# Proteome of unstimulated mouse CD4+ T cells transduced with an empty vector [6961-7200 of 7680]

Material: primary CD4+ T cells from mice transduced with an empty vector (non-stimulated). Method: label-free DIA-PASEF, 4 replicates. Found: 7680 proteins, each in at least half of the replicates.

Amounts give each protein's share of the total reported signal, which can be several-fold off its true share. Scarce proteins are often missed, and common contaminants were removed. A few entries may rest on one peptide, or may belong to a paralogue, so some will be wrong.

6961. 4-hydroxyphenylpyruvate dioxygenase-like protein (Hpdl)  4.9 ppm
6962. Caspase recruitment domain family, member 6 (Card6)  4.9 ppm
6963. PHD finger protein 11B (Phf11b)  4.8 ppm
6964. Heme oxygenase 1 (Hmox1)  4.8 ppm
6965. Interleukin-1 receptor-associated kinase-like 2 (Irak2)  4.8 ppm
6966. F-box only protein 33 (Fbxo33)  4.8 ppm
6967. 5'-3' DNA helicase ZGRF1 (Zgrf1)  4.8 ppm
6968. T-lymphocyte activation antigen CD80 (Cd80)  4.8 ppm
6969. Ral GTPase-activating protein subunit alpha-2 (Ralgapa2)  4.8 ppm
6970. WD repeat-containing protein 13 (Wdr13)  4.8 ppm
6971. NADP-dependent malic enzyme (Me1)  4.8 ppm, detected in 2 of 4
6972. Chondroitin sulfate synthase 1 (Chsy1)  4.8 ppm
6973. GATOR1 complex protein NPRL3 (Nprl3)  4.8 ppm
6974. DNA helicase MCM9 (Mcm9)  4.8 ppm
6975. Metalloendopeptidase OMA1, mitochondrial (Oma1)  4.8 ppm
6976. Cytospin-A (Specc1l)  4.8 ppm
6977. WD repeat and coiled-coil-containing protein (Wdcp)  4.8 ppm
6978. Leptin receptor gene-related protein (Leprot)  4.8 ppm
6979. Oxysterol-binding protein-related protein 5 (Osbpl5)  4.8 ppm
6980. NHS-like protein 1 (Nhsl1)  4.8 ppm, detected in 2 of 4
6981. Guanine nucleotide-binding protein subunit beta-like protein 1 (Gnb1l)  4.7 ppm
6982. Zinc finger protein 7 (Zfp7)  4.7 ppm
6983. Protein ARV1 (Arv1)  4.7 ppm, detected in 3 of 4
6984. Ubiquitin carboxyl-terminal hydrolase 45 (Usp45)  4.7 ppm
6985. Hydroxyacylglutathione hydrolase-like protein (Haghl)  4.7 ppm
6986. CD151 antigen (Cd151)  4.7 ppm
6987. rRNA methyltransferase 1, mitochondrial (Mrm1)  4.7 ppm, detected in 3 of 4
6988. Molybdopterin synthase sulfur carrier subunit (Mocs2)  4.7 ppm, detected in 3 of 4
6989. Protein GOLM2 (Golm2)  4.7 ppm, detected in 3 of 4
6990. Predicted gene, 32717 (Gm32717)  4.7 ppm, detected in 3 of 4
6991. FIGNL1-interacting regulator of recombination and mitosis (Firrm)  4.7 ppm
6992. Wee1-like protein kinase (Wee1)  4.7 ppm
6993. Leucine-rich repeat-containing protein 45 (Lrrc45)  4.6 ppm, detected in 3 of 4
6994. Microsomal triglyceride transfer protein large subunit (Mttp)  4.6 ppm
6995. rRNA methyltransferase 2, mitochondrial (Mrm2)  4.6 ppm, detected in 3 of 4
6996. Regucalcin (Rgn)  4.6 ppm, detected in 3 of 4
6997. HMG box-containing protein 1 (Hbp1)  4.6 ppm
6998. Coiled-coil-helix-coiled-coil-helix domain-containing protein 7 (Chchd7)  4.6 ppm, detected in 3 of 4
6999. snRNA-activating protein complex subunit 1 (Snapc1)  4.6 ppm, detected in 3 of 4
7000. Glutathione hydrolase 7 (Ggt7)  4.6 ppm
7001. Zinc finger and BTB domain containing 40 (Zbtb40)  4.6 ppm
7002. Glucoside xylosyltransferase 1 (Gxylt1)  4.6 ppm
7003. DNA polymerase subunit gamma-1 (Polg)  4.6 ppm
7004. Protein O-glucosyltransferase 3 (Poglut3)  4.6 ppm
7005. Bridge-like lipid transfer protein family member 1 (Bltp1)  4.6 ppm
7006. Golgin subfamily A member 1 (Golga1)  4.6 ppm
7007. Axin-1 (Axin1)  4.6 ppm
7008. Serine/threonine-protein kinase pim-1 (Pim1)  4.6 ppm
7009. PRELI domain-containing protein 2 (Prelid2)  4.6 ppm, detected in 3 of 4
7010. Inter-alpha-trypsin inhibitor heavy chain H5 (Itih5)  4.5 ppm
7011. Protein Niban 2 (Niban2)  4.5 ppm
7012. Zinc finger protein 444 (Zfp444)  4.5 ppm
7013. H-2 class II histocompatibility antigen gamma chain (Cd74)  4.5 ppm, detected in 3 of 4
7014. Mediator of RNA polymerase II transcription subunit 21 (Med21)  4.5 ppm
7015. Next to BRCA1 gene 1 protein (Nbr1)  4.5 ppm
7016. Transcription termination factor 3, mitochondrial (Mterf3)  4.5 ppm
7017. BAG family molecular chaperone regulator 3 (Bag3)  4.5 ppm
7018. Protein FAM53B (Fam53b)  4.5 ppm
7019. Interleukin-7 receptor subunit alpha (Il7r)  4.5 ppm
7020. Fanconi-associated nuclease 1 (Fan1)  4.5 ppm
7021. Transmembrane emp24 domain-containing protein 1 (Tmed1)  4.5 ppm
7022. HMG box domain containing 4 (Hmgxb4)  4.5 ppm
7023. DNA repair protein RAD51 homolog 2 (Rad51b)  4.5 ppm, detected in 3 of 4
7024. Zinc finger protein 644 (Zfp644)  4.5 ppm, detected in 3 of 4
7025. All trans-polyprenyl-diphosphate synthase PDSS2 (Pdss2)  4.5 ppm
7026. RUN and FYVE domain-containing protein 2 (Rufy2)  4.5 ppm, detected in 2 of 4
7027. Phosphatidylinositol 3,4,5-trisphosphate 5-phosphatase 2 (Inppl1)  4.5 ppm
7028. Uncharacterized protein FAM241A (Fam241a)  4.5 ppm
7029. Macoilin (Maco1)  4.5 ppm
7030. Phospholipid-transporting ATPase ID (Atp8b2)  4.5 ppm
7031. RelA-associated inhibitor (Ppp1r13l)  4.4 ppm, detected in 3 of 4
7032. Zinc finger protein 526 (Znf526)  4.4 ppm
7033. Tumor necrosis factor receptor superfamily member 19L (Relt)  4.4 ppm
7034. Clusterin-associated protein 1 (Cluap1)  4.4 ppm, detected in 3 of 4
7035. Prostaglandin F2 receptor negative regulator (Ptgfrn)  4.4 ppm
7036. Ribosomal biogenesis factor (Rbis)  4.4 ppm
7037. Alpha-1,6-mannosylglycoprotein 6-beta-N-acetylglucosaminyltransferase A (Mgat5)  4.4 ppm
7038. Transmembrane protein 138 (Tmem138)  4.4 ppm, detected in 3 of 4
7039. Proline dehydrogenase 1, mitochondrial (Prodh)  4.4 ppm
7040. Methylcytosine dioxygenase TET2 (Tet2)  4.4 ppm
7041. ER degradation-enhancing alpha-mannosidase-like protein 2 (Edem2)  4.4 ppm
7042. Calmodulin-lysine N-methyltransferase (Camkmt)  4.4 ppm
7043. DNA-directed RNA polymerase III subunit RPC8 (Polr3h)  4.4 ppm, detected in 2 of 4
7044. F-BAR and double SH3 domains protein 1 (Fchsd1)  4.4 ppm
7045. Transcription termination factor 1a, mitochondrial (Mterf1a/Mterf1b)  4.4 ppm
7046. TM2 domain-containing protein 2 (Tm2d2)  4.4 ppm
7047. Polycomb group RING finger protein 5 (Pcgf5)  4.4 ppm
7048. Kelch domain-containing protein 2 (Klhdc2)  4.3 ppm
7049. 5'-3' exonuclease PLD4 (Pld4)  4.3 ppm
7050. All-trans retinoic acid-induced differentiation factor (Atraid)  4.3 ppm, detected in 3 of 4
7051. Small acidic protein (Smap)  4.3 ppm
7052. Bridge-like lipid transfer protein family member 3B (Bltp3b)  4.3 ppm
7053. Glycerol-3-phosphate acyltransferase 3 (Gpat3)  4.3 ppm
7054. AP-5 complex subunit beta-1 (Ap5b1)  4.3 ppm
7055. Max-like protein X (Mlx)  4.3 ppm, detected in 2 of 4
7056. Nucleotide-binding oligomerization domain-containing protein 1 (Nod1)  4.3 ppm
7057. Sodium-coupled neutral amino acid symporter 2 (Slc38a2)  4.3 ppm
7058. Nidogen-2 (Nid2)  4.3 ppm, detected in 3 of 4
7059. Ras-specific guanine nucleotide-releasing factor RalGPS2 (Ralgps2)  4.3 ppm, detected in 3 of 4
7060. Kelch-like protein 11 (Klhl11)  4.3 ppm
7061. Mitochondrial coenzyme A diphosphatase NUDT8 (Nudt8)  4.3 ppm, detected in 3 of 4
7062. Phospholipid transfer protein C2CD2L (C2cd2l)  4.3 ppm
7063. Protein CEBPZOS (Cebpzos)  4.2 ppm, detected in 2 of 4
7064. Major facilitator superfamily domain-containing protein 8 (Mfsd8)  4.2 ppm, detected in 3 of 4
7065. Unconventional myosin-VI (Myo6)  4.2 ppm, detected in 3 of 4
7066. E3 ubiquitin-protein ligase HACE1 (Hace1)  4.2 ppm
7067. Protein SHQ1 homolog (Shq1)  4.2 ppm
7068. Protein cramped-like (Cramp1)  4.2 ppm
7069. Tripartite motif-containing protein 16 (Trim16)  4.2 ppm
7070. Prostamide/prostaglandin F synthase (Prxl2b)  4.2 ppm
7071. Thiosulfate sulfurtransferase/rhodanese-like domain-containing protein 2 (Tstd2)  4.2 ppm
7072. Chromobox protein homolog 2 (Cbx2)  4.2 ppm
7073. 4-hydroxybenzoate polyprenyltransferase, mitochondrial (Coq2)  4.2 ppm, detected in 2 of 4
7074. Zinc finger and BTB domain-containing protein 45 (Zbtb45)  4.2 ppm
7075. RAB6A-GEF complex partner protein 2 (Rgp1)  4.2 ppm
7076. Protein fem-1 homolog A-A (Fem1aa)  4.2 ppm, detected in 3 of 4
7077. Vacuolar protein sorting-associated protein 37A (Vps37a)  4.2 ppm
7078. Protein mono-ADP-ribosyltransferase PARP16 (Parp16)  4.1 ppm
7079. Protection of telomeres protein 1 (Pot1b)  4.1 ppm
7080. G-protein coupled receptor-associated protein LMBRD2 (Lmbrd2)  4.1 ppm
7081. Protein tyrosine phosphatase type IVA 1 (Ptp4a1)  4.1 ppm, detected in 3 of 4
7082. Cysteine-rich protein 2 (Crip2)  4.1 ppm, detected in 2 of 4
7083. Palmitoyltransferase ZDHHC3 (Zdhhc3)  4.1 ppm
7084. Tetratricopeptide repeat protein 7B (Ttc7b)  4.1 ppm
7085. Thioredoxin domain-containing protein 11 (Txndc11)  4.1 ppm
7086. Exocyst complex component 6B (Exoc6b)  4.1 ppm
7087. Spermatogenesis-associated protein 6 (Spata6)  4.1 ppm
7088. Interferon-gamma-inducible GTPase Ifgga4 protein (F830016B08Rik)  4.1 ppm
7089. Proenkephalin-A (Penk)  4.1 ppm, detected in 2 of 4
7090. Kinesin-like protein KIF18A (Kif18a)  4 ppm
7091. FSD1-like protein (Fsd1l)  4 ppm
7092. Cytochrome P450 7A1 (Cyp7a1)  4 ppm, detected in 2 of 4
7093. Actin nucleation-promoting factor WASL (Wasl)  4 ppm
7094. U3 small nucleolar RNA-associated protein 14 homolog B (Utp14b)  4 ppm
7095. L-seryl-tRNA(Sec) kinase (Pstk)  4 ppm, detected in 2 of 4
7096. Trinucleotide repeat-containing gene 6C protein (Tnrc6c)  4 ppm
7097. Transmembrane protein 65 (Tmem65)  4 ppm, detected in 2 of 4
7098. Inactive rhomboid protein 2 (Rhbdf2)  4 ppm, detected in 3 of 4
7099. HEAT repeat-containing protein 5A (Heatr5a)  4 ppm, detected in 3 of 4
7100. Phosphorylase b kinase gamma catalytic chain, liver/testis isoform (Phkg2)  4 ppm, detected in 3 of 4
7101. Centriolar and ciliogenesis-associated protein HYLS1 (Hyls1)  4 ppm
7102. Immunoglobulin kappa chain variable 14-100 (Igkv14-100)  4 ppm, detected in 3 of 4
7103. Succinate-semialdehyde dehydrogenase, mitochondrial (Aldh5a1)  4 ppm
7104. DEP domain-containing protein 1B (Depdc1b)  4 ppm, detected in 3 of 4
7105. Sorbin and SH3 domain containing 1 (Sorbs1)  4 ppm
7106. Interferon alpha/beta receptor 2 (Ifnar2)  4 ppm, detected in 3 of 4
7107. Anthrax toxin receptor 2 (Antxr2)  4 ppm
7108. ADP-ribosyl cyclase/cyclic ADP-ribose hydrolase 1 (Cd38)  3.9 ppm
7109. ALS2 C-terminal like (Als2cl)  3.9 ppm
7110. TNF receptor-associated factor 4 (Traf4)  3.9 ppm, detected in 3 of 4
7111. Insulin-like growth factor 1 receptor (Igf1r)  3.9 ppm
7112. RE1-silencing transcription factor (Rest)  3.9 ppm
7113. Xndc1-transient receptor potential cation channel, subfamily C, member 2 readthrough (Xndc1)  3.9 ppm
7114. Peroxisomal leader peptide-processing protease (Tysnd1)  3.9 ppm
7115. Mastermind like transcriptional coactivator 2 (Maml2)  3.9 ppm
7116. Zinc finger and BTB domain-containing protein 17 (Zbtb17)  3.9 ppm
7117. Methionyl-tRNA formyltransferase, mitochondrial (Mtfmt)  3.9 ppm
7118. Coiled-coil domain-containing protein 15 (Ccdc15)  3.9 ppm
7119. RAS, guanyl releasing protein 3 (Rasgrp3)  3.9 ppm, detected in 3 of 4
7120. RIKEN cDNA A630089N07 gene (A630089N07Rik)  3.9 ppm
7121. Lysine-specific demethylase 6B (Kdm6b)  3.9 ppm
7122. Kelch-like protein 7 (Klhl7)  3.8 ppm
7123. Guanine nucleotide exchange protein SMCR8 (Smcr8)  3.8 ppm
7124. Tumor necrosis factor receptor superfamily member 8 (Tnfrsf8)  3.8 ppm
7125. Nucleic acid dioxygenase ALKBH1 (Alkbh1)  3.8 ppm, detected in 3 of 4
7126. Zinc finger transcription factor Trps1 (Trps1)  3.8 ppm
7127. Suppressor of fused homolog (Sufu)  3.8 ppm, detected in 3 of 4
7128. Protein kinase C gamma type (Prkcg)  3.8 ppm
7129. Protein ITPRID2 (Itprid2)  3.8 ppm, detected in 3 of 4
7130. Ras-related protein R-Ras (Rras)  3.8 ppm
7131. Glucose-6-phosphatase 3 (G6pc3)  3.8 ppm, detected in 3 of 4
7132. Protein aurora borealis (Bora)  3.8 ppm
7133. Solute carrier family 23 member 2 (Slc23a2)  3.8 ppm
7134. Threonine synthase-like 2 (Thnsl2)  3.8 ppm, detected in 2 of 4
7135. Predicted gene, 56451 (Gm56451)  3.8 ppm, detected in 2 of 4
7136. Male-enhanced antigen 1 (Mea1)  3.8 ppm, detected in 3 of 4
7137. Twisted gastrulation protein homolog 1 (Twsg1)  3.8 ppm, detected in 2 of 4
7138. Ubiquitin carboxyl-terminal hydrolase 42 (Usp42)  3.8 ppm
7139. Transmembrane protein 243, mitochondrial (Tmem243)  3.8 ppm
7140. AF4/FMR2 family member 4 (Aff4)  3.8 ppm
7141. Metallothionein-3 (Mt3)  3.8 ppm
7142. Spindlin-2C (Spin2c)  3.8 ppm, detected in 2 of 4
7143. Keratinocyte-associated transmembrane protein 2 (Kct2)  3.8 ppm
7144. Pseudouridylate synthase TRUB2, mitochondrial (Trub2)  3.8 ppm, detected in 3 of 4
7145. Alpha-ketoglutarate-dependent dioxygenase alkB homolog 7, mitochondrial (Alkbh7)  3.7 ppm, detected in 3 of 4
7146. R3H domain-containing protein 4 (R3hdm4)  3.7 ppm, detected in 2 of 4
7147. Phosphopantothenoylcysteine decarboxylase (Ppcdc)  3.7 ppm
7148. Ubiquitin carboxyl-terminal hydrolase MINDY-1 (Mindy1)  3.7 ppm
7149. Serpin H1 (Serpinh1)  3.7 ppm, detected in 3 of 4
7150. 8-oxo-dGDP phosphatase NUDT18 (Nudt18)  3.7 ppm
7151. Zinc finger protein 691 (Znf691)  3.7 ppm
7152. F-BAR and double SH3 domains protein 2 (Fchsd2)  3.7 ppm
7153. Nuclear factor of kappa light polypeptide gene enhancer in B cells inhibitor, delta (Nfkbid)  3.7 ppm
7154. T cell receptor beta, variable 15 (Trbv15)  3.7 ppm
7155. TBC1 domain family member 2A (Tbc1d2)  3.7 ppm
7156. Serine/threonine-protein kinase LATS1 (Lats1)  3.7 ppm, detected in 3 of 4
7157. Unconventional myosin-XIX (Myo19)  3.7 ppm
7158. Diacylglycerol kinase epsilon (Dgke)  3.7 ppm
7159. Cyclin-dependent kinase inhibitor 1 (Cdkn1a)  3.7 ppm
7160. Coiled-coil-helix-coiled-coil-helix domain-containing protein 5 (Chchd5)  3.7 ppm
7161. Plasmanylethanolamine desaturase 1 (Peds1)  3.6 ppm, detected in 2 of 4
7162. Protein mono-ADP-ribosyltransferase PARP12 (Parp12)  3.6 ppm
7163. Membrane-bound glycerophospholipid O-acyltransferase 1 (Mboat1)  3.6 ppm
7164. Dual specificity protein phosphatase (Dusp5)  3.6 ppm, detected in 2 of 4
7165. Vesicle-trafficking protein SEC22a (Sec22a)  3.6 ppm, detected in 3 of 4
7166. B9 domain-containing protein 2 (B9d2)  3.6 ppm
7167. Prickle planar cell polarity protein 3 (Prickle3)  3.6 ppm
7168. Serine/threonine-protein kinase STK11 (Stk11)  3.6 ppm
7169. Polyadenylate-binding protein-interacting protein 2 (Paip2)  3.6 ppm, detected in 2 of 4
7170. Zinc finger protein 276 (Znf276)  3.6 ppm
7171. Trafficking protein particle complex subunit 14 (Trappc14)  3.6 ppm, detected in 3 of 4
7172. Transmembrane protein 256 (Tmem256)  3.6 ppm, detected in 3 of 4
7173. BTB/POZ domain-containing protein 9 (Btbd9)  3.6 ppm
7174. Scavenger receptor class B member 1 (Scarb1)  3.6 ppm, detected in 2 of 4
7175. Zinc finger protein 513 (Znf513)  3.6 ppm
7176. Required for excision 1-B domain-containing protein (Rex1bd)  3.6 ppm
7177. Kelch-like protein 26 (Klhl26)  3.6 ppm
7178. Mediator of RNA polymerase II transcription subunit 29 (Med29)  3.6 ppm
7179. Runt-related transcription factor (Runx2)  3.6 ppm
7180. Lymphotactin (Xcl1)  3.6 ppm, detected in 3 of 4
7181. tRNA-uridine aminocarboxypropyltransferase 1 (Dtwd1)  3.6 ppm, detected in 3 of 4
7182. Peroxynitrite isomerase THAP4 (Thap4)  3.6 ppm
7183. Zinc finger BED domain-containing protein 6 (Zbed6)  3.5 ppm
7184. Palmitoyltransferase ZDHHC2 (Zdhhc2)  3.5 ppm, detected in 3 of 4
7185. DENN domain-containing protein 5A (Dennd5a)  3.5 ppm, detected in 3 of 4
7186. Vacuolar protein sorting 13D (Vps13d)  3.5 ppm, detected in 3 of 4
7187. Short transient receptor potential channel 4-associated protein (Trpc4ap)  3.5 ppm
7188. Histone-lysine N-methyltransferase SETD5 (Setd5)  3.5 ppm
7189. E3 ubiquitin-protein ligase RNF34 (Rnf34)  3.5 ppm
7190. Synaptopodin (Synpo)  3.5 ppm, detected in 2 of 4
7191. Attractin (Atrn)  3.5 ppm
7192. Tyrosine-protein kinase (Abl2)  3.5 ppm
7193. M-phase inducer phosphatase 2 (Cdc25b)  3.5 ppm
7194. GPN-loop GTPase 2 (Gpn2)  3.4 ppm, detected in 3 of 4
7195. Guanine nucleotide exchange factor subunit RIC1 (Ric1)  3.4 ppm
7196. Myelin-associated neurite-outgrowth inhibitor (Fam168b)  3.4 ppm
7197. Protein FAM117B (Fam117b)  3.4 ppm
7198. Seipin (Bscl2)  3.4 ppm, detected in 2 of 4
7199. Serologically defined colon cancer antigen 8 homolog (Sdccag8)  3.4 ppm, detected in 3 of 4
7200. G patch domain and ankyrin repeat-containing protein 1 (Gpank1)  3.4 ppm